# 2-Arachidonoylglycerol

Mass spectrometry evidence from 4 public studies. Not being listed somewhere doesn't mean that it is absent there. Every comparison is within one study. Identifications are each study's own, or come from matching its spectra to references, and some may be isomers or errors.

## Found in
whole animal (Caenorhabditis elegans): 1 study
left ventricle (Homo sapiens): 1 study
right atrium (Homo sapiens): 1 study
right ventricle (Homo sapiens): 1 study
blood plasma (Mus musculus): 1 study
heart (Mus musculus): 1 study
liver (Mus musculus): 1 study